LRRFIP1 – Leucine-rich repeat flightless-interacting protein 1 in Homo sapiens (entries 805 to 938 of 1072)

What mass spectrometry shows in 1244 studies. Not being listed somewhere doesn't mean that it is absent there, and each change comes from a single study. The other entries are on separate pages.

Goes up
* day 9 of differentiation vs day 0 iPSCs, in human Ff-I01 iPSCs differentiated into hepatocyte-like cells in 2D culture: 1.7-fold (n=3)
* day 11 of differentiation vs day 0 iPSCs, in human Ff-I01 iPSCs differentiated into hepatocyte-like cells in 2D culture: 1.5-fold (n=3)
* day 13 of differentiation vs day 0 iPSCs, in human Ff-I01 iPSCs differentiated into hepatocyte-like cells in 2D culture: 1.5-fold (n=3); this study has 2 more such comparisons
* 10 nM R1881 vs ethanol vehicle, in human LNCaP cells grown in charcoal-stripped serum medium: 1.5-fold (n=3)
* FGF2 (24 h) vs control, in human MCF-7 breast cancer cells: 1.7-fold (n=3)
* STARD7 shRNA knockdown vs control shRNA, in human MCF7 breast cancer cells: 1.7-fold (n=3)
* tamoxifen-resistant (TAMR) vs parental, both serum-starved and unstimulated, in human MCF7 breast cancer cells: 1.5-fold (n=3)
* radioresistant vs parental (radiosensitive), in human MDA-MB-231 triple-negative breast cancer cells: 2-fold (n=3)
* PMA (96 h) vs untreated, in human MO3.13 oligodendroglial cell line: 2.5-fold (n=3)
* PMA vs untreated, in human MO3.13 oligodendroglial cell line: 2.1-fold (n=3)
* pancreatic ductal adenocarcinoma vs normal, in formalin-fixed paraffin-embedded pancreas tissue from people: 2.3-fold (n=9)
* day 59 duct-like organoids vs day 13 pancreatic progenitors, in pancreatic cells differentiated in vitro from human embryonic stem cell line HUES8: 1.9-fold (n=3)
* 12 h after enzymatic dissociation vs undissociated monolayer, in human induced pluripotent stem cell-derived retinal pigment epithelium monolayers: 1.8-fold (n=3)
* 48 h after enzymatic dissociation vs undissociated monolayer, in human induced pluripotent stem cell-derived retinal pigment epithelium monolayers: 1.7-fold (n=3)
* 500 nM decitabine vs untreated, in human SKOV3-IP1 ovarian cancer cells: 1.7-fold (n=3)
* reconditioning with whole blood vs decellularized, in tissue-engineered human veins: 1.3-fold (n=15)

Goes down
* actinomycin D + nutlin-3a vs untreated, in human A549 lung carcinoma cells (lysate): 3.9-fold (n=3)
* adipogenic differentiation (14 days) vs undifferentiated, in human bone marrow-derived mesenchymal stromal cells expanded in culture: 3.5-fold (n=5)
* prototypic OROV BeAn infection vs mock, in brain organoids derived from human induced pluripotent stem cells: 2-fold (n=3)
* BT-549 triple-negative breast cancer cells vs non-tumorigenic MCF-10A cells, in human BT-549 breast cancer cells vs human MCF-10A breast epithelial cells: 2.3-fold (n=9)
* cortical organoids (IDMA medium) vs undifferentiated iPSCs, in 10-week cortical organoids differentiated from human induced pluripotent stem cells vs human induced pluripotent stem cells (UCLiOO017-A-1 line): 5.3-fold (n=3)
* cortical organoids (BrainPhys medium) vs undifferentiated iPSCs, in 10-week cortical organoids differentiated from human induced pluripotent stem cells vs human induced pluripotent stem cells (UCLiOO017-A-1 line): 4.6-fold (n=3)
* 30 days of differentiation vs undifferentiated stem cells, in human neocortex-derived neuroepithelial stem cell cultures: 12-fold (n=3)
* 90 days of differentiation vs undifferentiated stem cells, in human neocortex-derived neuroepithelial stem cell cultures: 17-fold (n=3)
* 120 days of differentiation vs undifferentiated stem cells, in human neocortex-derived neuroepithelial stem cell cultures: 16-fold (n=2)
* rosiglitazone vs solvent control, in adipocytes differentiated in culture from stromal vascular fraction cells of human subcutaneous adipose tissue: 2-fold (n=7)
* embryoid bodies vs iPSCs, in embryoid bodies differentiated from human hi12 iPSCs vs human hi12 induced pluripotent stem cells: 2-fold (n=3)
* Q-VD-OPh vs DMSO vehicle, in normal human epidermal keratinocytes cultured from neonatal foreskin: 2.3-fold (n=3)
* invasive carcinoma vs FOXJ1-negative epithelium, in laser-microdissected epithelial cells from human fallopian tube lesions and high-grade serous carcinoma: 1.8-fold (n=6)
* V8 protease (24 h) vs vehicle control, in culture medium of human HaCaT keratinocytes: 8.1-fold (n=5)
* IFNα2a vs untreated, in USP18 knockout, in human HAP1 cells: 1.6-fold (n=3)
* MG132 vs DMSO in complete medium, in human HEK293T cells: 1.9-fold (n=4)
* MLN4924 vs DMSO in complete medium, in human HEK293T cells: 1.5-fold (n=4)
* MG132 vs DMSO in cysteine-free medium, in human HEK293T cells: 2.1-fold (n=4)
* HNF4A SUMO consensus motif mutant (K365R, D367A) vs wild type, at day 9, in hepatic progenitor cells (day 9 of differentiation) derived from human embryonic stem cells: 1.8-fold (n=4)
* serum-free substitute vs fetal bovine serum at seeding, 3 weeks culture, in 3D spheroids of primary human hepatocytes: 2-fold (n=4)
* Ngn2-induced neurons (18 days) vs hiPSCs, in human hiPSC-derived Ngn2-induced neurons vs human hiPSCs: 2.7-fold (n=2)
* day 4 vs day 0 of neuronal differentiation, in H9 human embryonic stem cells differentiating into induced neurons by NGN2 induction: 1.4-fold (n=2)
* day 6 vs day 0 of neuronal differentiation, in H9 human embryonic stem cells differentiating into induced neurons by NGN2 induction: 1.8-fold (n=2)
* day 8 vs day 0 of neuronal differentiation, in H9 human embryonic stem cells differentiating into induced neurons by NGN2 induction: 2.2-fold (n=2)
* day 10 vs day 0 of neuronal differentiation, in H9 human embryonic stem cells differentiating into induced neurons by NGN2 induction: 2.7-fold (n=2)
* day 12 vs day 0 of neuronal differentiation, in H9 human embryonic stem cells differentiating into induced neurons by NGN2 induction: 3.1-fold (n=2)
* day 40 neurons vs undifferentiated iPSCs, in human iPSC-derived NGN2-induced glial-free excitatory neurons (igNeurons) differentiated from iPSCs: quantified only in iPSC day 0 (n=3)
* day 7 of neuronal induction vs undifferentiated iPSCs, in human iPSC-derived cells carrying doxycycline-inducible NGN2, cultured feeder-free: 3.7-fold (n=3)
* day 14 of neuronal induction vs undifferentiated iPSCs, in human iPSC-derived cells carrying doxycycline-inducible NGN2, cultured feeder-free: 7.5-fold (n=3)
* iPSC 201B7 vs parental dermal fibroblasts, in human induced pluripotent stem cells 201B7 vs human dermal fibroblasts HDF1388 in culture: 1.8-fold (n=3)
* day 3 of neuronal differentiation vs undifferentiated iPSCs, in human KOLF2.1J iPSCs differentiated into neurons in culture: 1.9-fold (n=5)
* day 7 of neuronal differentiation vs undifferentiated iPSCs, in human KOLF2.1J iPSCs differentiated into neurons in culture: 3.1-fold (n=5)
* day 10 of neuronal differentiation vs undifferentiated iPSCs, in human KOLF2.1J iPSCs differentiated into neurons in culture: 2.4-fold (n=5)
* day 14 of neuronal differentiation vs undifferentiated iPSCs, in human KOLF2.1J iPSCs differentiated into neurons in culture: 2.8-fold (n=5); this study has 2 more such comparisons
* day 5 vs day 0 of doxycycline-induced NGN3 differentiation, in human NGN3-inducible iPSC-derived neurons (NGN3m line) differentiated in culture: 8.2-fold (n=3)
* day 5 vs day 3 of doxycycline-induced NGN3 differentiation, in human NGN3-inducible iPSC-derived neurons (NGN3m line) differentiated in culture: 6.2-fold (n=3)
* HSV-1 (MOI 0.1, 5 days) vs mock infection, in human iPSC-derived (KOLF2.1J) neurons differentiated for 21 days: 2-fold (n=3)
* HSV-1 (MOI 1, 5 days) vs mock infection, in human iPSC-derived (KOLF2.1J) neurons differentiated for 21 days: 2.8-fold (n=3)
* chronic BRAF-inhibitor resistant vs parental, both DMSO-treated, in human K029A melanoma cells: 1.5-fold (n=3)
* differentiation day 1 (24 h) vs proliferating myoblasts (day -1), in immortalized human KM155C25 skeletal muscle satellite cells: 1.8-fold (n=3)
* differentiation day 2 (48 h) vs proliferating myoblasts (day -1), in immortalized human KM155C25 skeletal muscle satellite cells: 2.3-fold (n=3)
* differentiation day 3 (72 h) vs proliferating myoblasts (day -1), in immortalized human KM155C25 skeletal muscle satellite cells: 2.3-fold (n=3)
* differentiation day 4 (96 h) vs proliferating myoblasts (day -1), in immortalized human KM155C25 skeletal muscle satellite cells: 2.3-fold (n=3)
* fibrotic uninvolved airways vs non-fibrotic control airways, in airway cells laser-microdissected from human lung tissue sections: 3.6-fold (n=6)
* fibrotic honeycomb airways vs non-fibrotic control airways, in airway cells laser-microdissected from human lung tissue sections: 3.2-fold (n=6)
* squamous cell carcinoma vs adenocarcinoma, in primary non-small cell lung tumours from patients: 1.9-fold (n=24)
* Plasmax vs DMEM culture medium, in human MDA-MB-231BR breast cancer cells: 6.6-fold (n=3)
* interferon gamma (M1 polarisation) vs M-CSF-only control, in surface proteins of human monocyte-derived macrophages differentiated in culture from CD14+ blood monocytes: 1.5-fold (n=2)
* differentiation medium vs proliferation medium, in immortalized human skeletal muscle cells (7304.1 line) in differentiation medium vs immortalized human skeletal muscle cells (7304.1 line) in proliferation medium: 1.7-fold (n=3)
* day 21 neural stem cells vs day 0 iPSCs, in 3D neural stem cell spheroids derived from human SBAD2 iPSCs by neural induction vs human SBAD2 induced pluripotent stem cells: quantified only in hiPSC D0 (n=5)
* 100 nM IMP1088 for 18 h vs DMSO, in membrane proteins enriched by Triton X-114 phase separation from human P493-6 cells: 1.7-fold (n=4)
* 500 nM brequinar (7 days) vs DMSO, in human PaTu-8902 pancreatic cancer cells: 1.7-fold (n=3)
* 5 uM brequinar (7 days) vs DMSO, in human PaTu-8902 pancreatic cancer cells: 1.6-fold (n=3)
* day 3 vs day 0 of neuronal induction, 2D culture, in human ReNcell neural stem cells differentiated into neurons: 1.4-fold (n=2)
* day 8 vs day 0 of neuronal induction, 2D culture, in human ReNcell neural stem cells differentiated into neurons: 1.9-fold (n=2)
* day 18 vs day 0 of neuronal induction, 2D culture, in human ReNcell neural stem cells differentiated into neurons: 2-fold (n=2)
* day 3 vs day 0 of neuronal induction, 3D culture, in human ReNcell neural stem cells differentiated into neurons: 1.5-fold (n=2); this study has 2 more such comparisons
* differentiated vs undifferentiated, wild type, in human SH-SY5Y neuroblastoma cells: 2.1-fold (n=3)
* differentiation for 10 days vs undifferentiated, wild type, in human SH-SY5Y neuroblastoma cells: 1.6-fold (n=3)
* periprosthetic joint infection vs non-infectious arthroplasty failure, in sonicate fluid from arthroplasty components removed at revision surgery from people: 3.2-fold (n=24)
* FB23-2 (8 µM, 24 h) vs DMSO, in patient-derived SU-DIPGXIII diffuse midline glioma cells: 1.6-fold (n=3)
* postoperative leakage vs no leakage, day 1 after surgery, in postoperative abdominal drain fluid from patients after pancreatic surgery: 1.6-fold (n=14)
* Pladienolide B (1.5 nM, 48 h) vs untreated, in human SW620 colorectal adenocarcinoma cells: 1.4-fold (n=3)
* Semliki Forest virus infection vs mock, in human THP-1 cells: 1.8-fold (n=4)
* PMA-differentiated M0 macrophages vs undifferentiated THP-1 monocytes, in PMA-differentiated human THP-1 macrophages vs human THP-1 cells: 1.6-fold (n=3)
* DON vs untreated, in human U1 promonocytic cells latently infected with HIV-1: 1.4-fold (n=3)
* DON plus prostratin vs untreated, in human U1 promonocytic cells latently infected with HIV-1: 1.3-fold (n=3)
* DON vs untreated, in human U937 promonocytic cells: 1.4-fold (n=3)
* DON plus prostratin vs untreated, in human U937 promonocytic cells: 1.5-fold (n=3)
* TA shRNA knockdown vs no knockdown, both with doxycycline for 9 days, in human WaGa Merkel cell carcinoma cells: 1.9-fold (n=3)

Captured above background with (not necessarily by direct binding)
* p62 pull-down vs IgG control, untreated cells, in anti-p62 immunoprecipitates from human A549 cells vs IgG control immunoprecipitates from human A549 cells: 25-fold (n=4)
* nanoparticle set A enrichment vs no nanoparticles, in human cerebrospinal fluid peptides in the flow-through of mixed-mode anion exchange glycopeptide enrichment: quantified only in Nanoparticle A (n=2)
* APEX-KCNK3 pull-down vs YFP or empty-vector control, in streptavidin pull-downs of biotinylated proteins from human cells expressing APEX constructs: quantified only in APEX-KCNK3 (n=3)
* 45S rRNA FISH+ labeling vs control, in streptavidin pull-downs of biotinylated proteins from fixed human cultured cells: quantified only in 45S rRNA FISH+ (n=3)
* tcDNA phosphorothioate SSO pull-down vs beads alone, in streptavidin bead pull-downs from lysates of differentiated human KM571 muscle cells: 5.7-fold (n=3)
* tcDNA TSB-C1 pull-down vs beads alone, in streptavidin bead pull-downs from lysates of differentiated human KM571 muscle cells: 4.6-fold (n=3)
* tcDNA TSB-T3 pull-down vs beads alone, in streptavidin bead pull-downs from lysates of differentiated human KM571 muscle cells: 4.9-fold (n=3)
* One-STrEP-LGP2 pull-down vs One-STrEP-Cherry pull-down, in Strep-tag pull-downs from human HEK293 cells: quantified only in LGP2 bait (n=3)
* APEX2-CFTR WT pull-down vs non-transfected cells, in streptavidin pull-downs of biotinylated proteins from human HEK293 cells: 3.8-fold (n=3)
* FLAG-TOM20 pull-down vs control pull-down, in anti-FLAG pull-downs of mitochondria from human HEK293 Flp-In T-REx cells: 2-fold (n=4)
* HDAC1-BirA* pull-down vs BirA*-NLS, in streptavidin pull-downs from human HEK293T cells transiently expressing BirA* fusion proteins: 2.9-fold (n=3)
* APEX2-SEC12 vs APEX2 alone, in parental cells, in human 293T cells expressing APEX2 alone or APEX2-tagged ER exit site components: quantified only in PAR SEC12 (n=4)
* APEX2-SEC13 vs APEX2 alone, in parental cells, in human 293T cells expressing APEX2 alone or APEX2-tagged ER exit site components: quantified only in PAR SEC13 (n=4)
* APEX2-SEC23B vs APEX2 alone, in parental cells, in human 293T cells expressing APEX2 alone or APEX2-tagged ER exit site components: quantified only in PAR SEC23B (n=4)
* APEX2-SEC24A vs APEX2 alone, in parental cells, in human 293T cells expressing APEX2 alone or APEX2-tagged ER exit site components: quantified only in PAR SEC24A (n=4); this study has 2 more such comparisons
* FLAG-YARS1 pull-down vs FLAG tag alone, in anti-FLAG pull-downs from human HEK293T cells transfected with FLAG-tagged YARS1 vs anti-FLAG pull-downs from human HEK293T cells transfected with FLAG tag only: 3.8-fold (n=3)
* Kv1.3-TurboID fusion pull-down vs non-TurboID control pull-down, in streptavidin pull-downs of biotinylated proteins from human Jurkat T cells: quantified only in Kv1.3-TurboID (n=3)
* IFNAR2-TurboID vs Lyn11-GFP-TurboID, no IFN-α2, in streptavidin pull-downs of biotinylated proteins from human MRC-5/hTERT lung fibroblasts expressing TurboID fusions: quantified only in IFNAR2 0 min (n=3)
* MFN2 pull-down vs IgG control pull-down, in wild-type cells, in anti-MFN2 immunoprecipitations from human MShef11 embryonic stem cells vs anti-IgG control immunoprecipitations from human MShef11 embryonic stem cells: 2.6-fold (n=3)
* BirA-KINDLIN3 vs wild type, both with biotin, in streptavidin pull-downs from human NB4 promyelocytic leukemia cells differentiated with ATRA for 7 days: 6.8-fold (n=3)
* Cav-1 pull-down vs IgG isotype control pull-down, in anti-Cav-1 pull-downs from human XG-21 myeloma cells vs anti-IgG isotype control pull-downs from human XG-21 myeloma cells: quantified only in Cav-1 IP (n=5)

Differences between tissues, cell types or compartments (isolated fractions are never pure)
* late vs early endosomes, infected without amphotericin B, in Homo sapiens A549 cells: 1.6-fold lower (n=3)
* anion exchange early peak vs protein extract, in guanidine-HCl extracts of thoracic aortic aneurysm tissue from patients: 30-fold higher (n=3)
* anion exchange late peak vs early peak, in guanidine-HCl extracts of thoracic aortic aneurysm tissue from patients: 12-fold lower (n=3)
* immune-enriched vs tumor-enriched cellular neighborhood, in archival FFPE triple-negative breast cancer tissue, laser-microdissected cellular neighborhoods: 2.3-fold higher (n=4)
* CAF secretome vs colorectal cancer cell secretome, in Homo sapiens culture medium: 1.4-fold lower (n=9)
* nucleus vs cytoplasm in mock-infected cells, in Homo sapiens cultured cells: 4-fold lower (n=4)
* cultured fibroblasts vs cultured keratinocytes, in Homo sapiens: 3.5-fold lower (n=5)
* fibroblasts vs embryonic stem cells, in Homo sapiens: 2.3-fold higher (n=3)
* fibroblastic foci vs IPF alveoli, in laser-capture microdissected formalin-fixed lung tissue from humans: 2-fold higher (n=12)
* fibroblasts vs iPSCs, in Homo sapiens: 1.8-fold higher (n=3)
* foreskin fibroblasts vs H9 embryonic stem cells, in Homo sapiens: 2.9-fold higher (n=3)
* foreskin fibroblasts vs HS980 embryonic stem cells, in Homo sapiens: 1.9-fold higher (n=3)
* nuclear vs cytoplasmic fraction, mock-infected, in Homo sapiens foreskin fibroblasts: 3.2-fold lower (n=3)
* immortalized HCMEC/D3 cells vs primary HBMVEC, in Homo sapiens: 1.9-fold higher (n=3)
* nuclear fraction vs cytoplasmic fraction, in Homo sapiens HEK293F cells: 2.1-fold lower (n=4)
* microsomes vs cell lysate, in human HEK293T cells expressing cleavable epitope-tagged REEP5: 1.8-fold lower (n=3)
* microsomes vs cell lysate, in human HEK293T cells expressing cleavable epitope-tagged SEC61b: 1.6-fold lower (n=3)
* hepatic stellate cells vs hepatocytes, in Homo sapiens: 1.8-fold higher (n=3)
* HepG2 cells vs PH5CH hepatocytes, in Homo sapiens: 1.5-fold lower (n=3)
* HLE cells vs PH5CH hepatocytes, in Homo sapiens: 2-fold lower (n=3)
* HT-29 cells vs iPSCs, in Homo sapiens: 2.1-fold higher (n=3)
* HUVECs vs iPSCs, in Homo sapiens: 7.1-fold higher (n=3)
* monocytes vs CD8+ T cells, in Homo sapiens: 2-fold higher (n=4)
* nucleus vs cytosol, in human neural stem cells: 1.5-fold lower (n=4)
* ductal organoids vs exocrine tissue, in Homo sapiens: 2.7-fold higher (n=2)
* stroma vs tumor epithelium, in Homo sapiens: 2.1-fold lower (n=15)
* fibroblast-like synoviocytes vs mesenchymal stromal cells, in Homo sapiens: 2.3-fold lower (n=5)